**MUC16 (Mucin-16), Homo sapiens**

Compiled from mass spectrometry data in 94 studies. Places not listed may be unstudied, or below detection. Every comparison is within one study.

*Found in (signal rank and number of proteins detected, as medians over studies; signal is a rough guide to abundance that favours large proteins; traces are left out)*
  uterine fluid: no. 120 of 2400 (1 study)
  NLF cells: no. 190 of 3600 (1 study)
  amnion: no. 310 of 2100 (1 study)
  right atrial appendage: no. 440 of 3900 (1 study)
  NBL-S cells: no. 480 of 3900 (1 study)
  bronchoalveolar lavage fluid: no. 290 of 1400 (4 studies, 75 to 730)
  endometrial organoids: no. 260 of 1100 (1 study)
  tear fluid and conjunctival cells: no. 260 of 1100 (1 study)
  OV81.2 cells: no. 680 of 7200 (1 study)
  embryo: no. 280 of 1200 (1 study)
  OV231 cells: no. 750 of 7200 (1 study)
  tear fluid: no. 510 of 2700 (6 studies, 210 to 780)
  ocular surface: no. 410 of 1600 (1 study)
  bronchoalveolar lavage fluid (Homo sapiens with Severe acute respiratory syndrome coronavirus 2): no. 280 of 720 (1 study)
  amniotic fluid: no. 440 of 1700 (2 studies, 180 to 700)
  maternal-fetal contact region: no. 390 of 1200 (1 study)
  cholangiocytes: no. 1000 of 7500 (1 study)
  sputum: no. 440 of 1400 (4 studies, 48 to 1100)
  saliva: no. 370 of 810 (4 studies, 210 to 580)
  NIH:OVCAR-3 cells: no. 1000 of 4900 (1 study)
  SK-MEL-239 cells: no. 990 of 4700 (1 study)
  aqueous humor: no. 380 of 700 (1 study)
  endometrium: no. 1100 of 4000 (1 study)
  thyroid gland: no. 1100 of 4000 (1 study)
  epidermis: no. 790 of 1900 (1 study)
  low-density neutrophils: no. 1100 of 3200 (1 study)
  air-liquid interface bronchial epithelial cultures (Homo sapiens with Rhinovirus C): no. 850 of 1900 (1 study)
  ovarian carcinoma: no. 1300 of 4400 (1 study)
  PEO1 cells: no. 1600 of 6300 (1 study)
  liver metastasis: no. 1800 of 7000 (1 study)
  ovarian tumor: no. 1900 of 7300 (3 studies, 1600 to 2600)
  H4 neuroglioma cells: no. 1300 of 3500 (1 study)
  skeletal muscle: no. 1600 of 5100 (1 study)
  bronchial epithelial cells: no. 1400 of 3700 (1 study)
  left atrial appendage: no. 1100 of 2200 (1 study)
  pancreatic cancer cells: no. 2000 of 6300 (1 study)
  HEK293T cells (Homo sapiens with Severe acute respiratory syndrome coronavirus 2): no. 1800 of 5200 (1 study)
  choroid plexus organoids: no. 2100 of 6300 (1 study)
  urine: no. 1100 of 1500 (1 study)
  nasal epithelium ALI culture: no. 1900 of 4300 (1 study)
  dermal fibroblasts: no. 2500 of 7500 (2 studies, 350 to 4700)
  HaCaT cells: no. 2300 of 6200 (2 studies, 330 to 4300)
  nasal epithelium ALI culture (Homo sapiens with Severe acute respiratory syndrome coronavirus 2): no. 2000 of 4300 (1 study)
  SW1990 cells: no. 2600 of 7000 (1 study)
  DKFZ-BT40 cells: no. 2400 of 5600 (1 study)
  DKFZ-BT66 cells: no. 2500 of 5700 (1 study)
  low-grade serous ovarian carcinoma cell lines: no. 2400 of 5500 (1 study)
  neutrophils: no. 1800 of 2800 (1 study)
  interventricular septum: no. 2400 of 5400 (1 study)
  ABC-1 cells: no. 1900 of 3300 (1 study)
  SiHa cells (Homo sapiens with Human papillomavirus type 16): no. 2300 of 3900 (1 study)
  OVCAR-3 cells: no. 3500 of 8700 (2 studies, 660 to 6400)
  bone marrow stromal stem cells: no. 2400 of 3700 (1 study)
  NCI-H2030 cells: no. 3300 of 6200 (1 study)
  LPS141 cells: no. 3500 of 6600 (1 study)
  granulosa cells: no. 3100 of 4600 (1 study)
  bile duct: no. 3100 of 4600 (1 study)
  EBC-1 cells: no. 3900 of 7100 (1 study)
  tumor: no. 3900 of 6200 (1 study)
  A673 cells: no. 4000 of 6300 (1 study)
  cultured cancer cells: no. 5500 of 8300 (1 study)
  SEM cells: no. 5500 of 8100 (1 study)

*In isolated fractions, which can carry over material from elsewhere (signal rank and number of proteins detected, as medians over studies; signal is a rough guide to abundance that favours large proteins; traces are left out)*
  bronchial epithelial cells, mucus: no. 47 of 4000 (1 study)
  nasal epithelial cells, mucus: no. 59 of 4000 (1 study)
  bronchial epithelial cells, apical secretome: no. 44 of 500 (1 study)
  amniotic fluid, extracellular vesicles: no. 170 of 3400 (3 studies, 92 to 550)
  RL95-2 cells, extracellular vesicles: no. 120 of 1400 (1 study)
  endometrial tumor, extracellular vesicles: no. 100 of 900 (1 study)
  bronchoalveolar lavage fluid, depleted of abundant proteins: no. 130 of 1200 (2 studies, 91 to 170)
  HaCaT cells, culture medium: no. 260 of 1300 (1 study)
  H2228 cells, culture medium: no. 270 of 1300 (1 study)
  ascites, extracellular vesicles: no. 390 of 1600 (2 studies, 350 to 440)
  pancreatic cancer cell lines, cell surface: no. 630 of 3600 (1 study)

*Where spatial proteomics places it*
  nucleus (UniProt gives cell membrane and secreted): NCI-H1568 cells

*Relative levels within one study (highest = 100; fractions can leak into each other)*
  HCC1954 cells 100, HCC70 cells 98, SK-BR-3 cells 91, HCC1937 cells 79, down to LCC2 cells 34
  HCC1143 cells 100, SUM149PT cells 49, BT-20 cells 41, HCC1419 cells 38, down to T47D cells 25
  SW1990 cells 100, MIA PaCa-2 cells 51, HPAC cells 20, PANC-1 cells 19, down to AsPC-1 cells 1
  NLF cells 100, SH-SY5Y cells 63, NBL-S cells 43
  NIH:OVCAR-3 cells 100, OVSAHO cells 14

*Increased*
  human A431 epidermoid carcinoma cells; gefitinib (48 h) vs untreated, both with control siRNA: 1.7× (n=3)
  human A431 epidermoid carcinoma cells; gefitinib (48 h) vs untreated, both with BCL6 siRNA: 1.5× (n=3)
  extracellular vesicles isolated from human amniotic fluid; term vs second trimester gestation: 12× (n=6)
  laser-microdissected epithelial cells from human fallopian tube lesions and high-grade serous carcinoma; invasive carcinoma vs FOXJ1-negative epithelium: 2.1× (n=6)
  human induced pluripotent stem cells differentiated into keratinocytes in culture; day 17 of differentiation vs day 0: 2.5× (n=5)
  fresh-frozen tumour tissue from patients with liver or bile duct cancers; hepatocellular carcinoma vs intrahepatic cholangiocarcinoma on normal liver: 3.1× (n=6)
  human NCI-H1944 lung adenocarcinoma cells; IFN-γ (48 h) vs no IFN-γ, both with PTP4A1 siRNA: 1.4× (n=3)
  human PANC-1 pancreatic cancer cells; RMC-7977 (168 h) vs DMSO: quantified only in RASi 168 h (n=3)
  sputum of adults and adolescents; elexacaftor/tezacaftor/ivacaftor therapy (3 months) vs before therapy, in cystic fibrosis: 2.9× (n=33)
  sputum of adults and adolescents; primary ciliary dyskinesia vs cystic fibrosis before therapy: 7.6× (n=29)
  sputum of people with cystic fibrosis; ELX/TEZ/IVA treatment vs baseline before treatment: 1.8× (n=23)

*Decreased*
  albumin-depleted amniotic fluid from pregnant women; about 31-33 weeks vs about 20 weeks of gestation: 1.5× (n=7)
  human HCC827 lung adenocarcinoma cells; gefitinib-resistant HCC827/GR vs parental HCC827: 42× (n=3)
  human induced pluripotent stem cells 201B7 vs human dermal fibroblasts HDF1388 in culture; iPSC 201B7 vs parental dermal fibroblasts: quantified only in Fibroblasts (n=3)
  human induced pluripotent stem cells differentiated into keratinocytes in culture; passage 0 vs day 17 of differentiation: 3.4× (n=5)
  whole unstimulated saliva of healthy adults in an experimental gingivitis study; day 35 vs day 0: 3.4× (n=10)

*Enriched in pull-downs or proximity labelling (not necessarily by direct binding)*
  StcE E447D mucin pull-downs from human Capan-2 pancreatic cancer cell lysate vs human Capan-2 pancreatic cancer cell lysate; StcE E447D pull-down vs unenriched lysate: 180× (n=3)
  streptavidin pull-downs of newly synthesized extracellular matrix proteins from human NCI-H358 lung carcinoma cell tumoroids; Ac4GalNAz-labelled pull-down vs vehicle (DMSO) pull-down: 2.2× (n=4)
  StcE E447D mucin pull-downs from human OVCAR-3 ovarian cancer cell lysate vs human OVCAR-3 ovarian cancer cell lysate; StcE E447D pull-down vs unenriched lysate: 84× (n=3)

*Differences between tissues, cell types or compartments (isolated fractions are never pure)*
  Homo sapiens ascites; EV-rich SEC fraction vs bulk protein SEC fraction: 180× higher (n=12)
  Homo sapiens; KURAMOCHI vs NIHOVCAR3 cells: quantified only in NIHOVCAR3 (n=6)

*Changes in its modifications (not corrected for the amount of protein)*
  T5249 phosphorylation (Q8WXI7): human HaCaT cells; 10% serum (10 min) vs untreated: 13× higher (n=4)